RPT4A, 26S proteasome regulatory subunit 10B homolog A, Arabidopsis thaliana

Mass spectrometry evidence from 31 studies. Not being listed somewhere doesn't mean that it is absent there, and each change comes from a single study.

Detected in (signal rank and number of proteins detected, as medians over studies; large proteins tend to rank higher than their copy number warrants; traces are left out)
cell suspension culture; no. 440 of 4800 (1 study)
whole plant; no. 1800 of 7700 (2 studies, 500 to 3100)
seedling; no. 1600 of 5400 (7 studies, 310 to 3400)
seed; no. 2000 of 7800 (1 study)
root; no. 2100 of 6600 (5 studies, 500 to 4100)
dry seed; no. 1500 of 2800 (1 study)
mature pollen; no. 1700 of 3700 (1 study)
cultured cells; no. 1700 of 3500 (3 studies, 790 to 2000)
shoot; no. 2200 of 6000 (3 studies, 840 to 2200)

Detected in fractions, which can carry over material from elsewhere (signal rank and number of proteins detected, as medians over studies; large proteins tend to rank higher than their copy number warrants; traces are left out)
cultured cells, clathrin-coated vesicles; no. 170 of 3400 (1 study)
chloroplasts; no. 450 of 3700 (1 study)
inflorescence, nuclei-enriched extract; no. 580 of 3200 (1 study)

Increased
cold (5 °C, 7 days) at low light vs 20 °C at standard light, both with dexamethasone — leaves of hydroponically grown Arabidopsis thaliana plants carrying dexamethasone-inducible HvCKX2 (DEX:CKX) — 3.1x
gun1-101 clpc1 double mutant (20 days) vs wild type (11 days) — seedlings of Arabidopsis thaliana Col-0 — 1.7x (n=3)

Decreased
snap33-1 mutant vs wild type — 12-day-old Arabidopsis thaliana seedlings — 1.9x (n=3)

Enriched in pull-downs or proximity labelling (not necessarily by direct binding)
YFP-RH3 pull-down vs untransformed control, Pst DC3000 hrcC- inoculated — anti-GFP pull-downs from leaves of adult Arabidopsis thaliana plants inoculated with Pseudomonas syringae pv. tomato DC3000 hrcC- — 5x (n=3)
YFP-RH3 pull-down vs untransformed control, Pst DC3000 (HopZ1a) inoculated — anti-GFP pull-downs from leaves of adult Arabidopsis thaliana plants inoculated with Pseudomonas syringae pv. tomato DC3000 (HopZ1a) — 3x (n=3)
CASP1-TurboID vs plasma membrane TurboID (SYP122) — streptavidin pull-downs from roots of Arabidopsis thaliana seedlings fed biotin — 5.3x (n=3)
FLAG-tagged wild-type HSP70-1 pull-down vs untagged control — anti-FLAG pull-downs from roots of Arabidopsis thaliana fei1fei2 seedlings — 2.8x (n=6)
PAG1 pull-down vs untagged Col-0 control, both without ATP — affinity purifications from Arabidopsis thaliana seedlings — 12x (n=3)
RPT4a pull-down vs untagged Col-0 control, both without ATP — affinity purifications from Arabidopsis thaliana seedlings — 140x (n=3)
PAG1 pull-down vs untagged Col-0 control, both with ATP — affinity purifications from Arabidopsis thaliana seedlings — 17x (n=3)
RPT4a pull-down vs untagged Col-0 control, both with ATP — affinity purifications from Arabidopsis thaliana seedlings — 110x (n=3)
3HA-FBW2 pull-down vs Col-0 control — anti-HA immunoprecipitates from Arabidopsis thaliana seedlings — quantified only in FBW2 bait (n=4)
AP-3β-GFP pull-down vs GFP alone — anti-GFP pull-downs from 7-day-old Arabidopsis thaliana seedlings expressing AP-3β-GFP vs anti-GFP pull-downs from 7-day-old Arabidopsis thaliana seedlings expressing GFP — quantified only in AP-3β-GFP (n=2)